== Retinol dehydrogenase 14 (RDH14) in Sus scrofa ==

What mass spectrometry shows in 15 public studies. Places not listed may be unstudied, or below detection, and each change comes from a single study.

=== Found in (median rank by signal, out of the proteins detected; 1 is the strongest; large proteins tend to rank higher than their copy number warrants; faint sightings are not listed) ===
right ventricle | rank 1100 of 5000 (1 study)
left ventricle | rank 1100 of 5000 (1 study)
left atrium | rank 1200 of 5200 (1 study)
right atrium | rank 1400 of 5200 (1 study)
heart left ventricle | rank 1500 of 3500 (1 study)
pituitary gland | rank 2200 of 6400 (1 study)
heart | rank 1400 of 2400 (1 study)
granulosa cells | rank 1900 of 3700 (2 studies, 1800 to 1900)
caudate nucleus | rank 2200 of 5100 (1 study)
cerebral cortex | rank 2200 of 4600 (1 study)
endometrium | rank 2700 of 5100 (1 study)
pancreas | rank 3500 of 6500 (2 studies, 3100 to 4000)
liver | rank 3500 of 5600 (1 study)
anterior pituitary cells | rank 3900 of 6400 (1 study)
longissimus dorsi muscle | rank 3500 of 5100 (1 study)
lung | rank 4000 of 6100 (1 study)
pancreatic ductal organoids | rank 4800 of 8300 (1 study)

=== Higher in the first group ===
6 months vs 0 months old, large-body Lijiang pigs, in longissimus dorsi muscle of large-body Lijiang pigs: 2.4× (n=3)
6 months vs 0 months old, small-body Lijiang pigs, in longissimus dorsi muscle of small-body Lijiang pigs: 2× (n=3)